== THNSL2, Threonine synthase-like 2, Sus scrofa ==

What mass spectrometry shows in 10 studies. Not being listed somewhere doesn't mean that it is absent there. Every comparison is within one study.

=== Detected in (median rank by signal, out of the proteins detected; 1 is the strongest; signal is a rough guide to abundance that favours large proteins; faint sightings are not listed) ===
- heart	#900 of 1400 (1 study)
- caudate nucleus	#1800 of 5100 (1 study)
- endometrium	#1800 of 5100 (1 study)
- kidney	#1700 of 3300 (1 study)
- liver	#2200 of 5600 (1 study)
- longissimus dorsi muscle	#2400 of 5100 (1 study)
- heart left ventricle	#2000 of 3500 (1 study)
- pancreas	#3200 of 6500 (2 studies, 2700 to 3600)
- granulosa cells	#2900 of 4300 (1 study)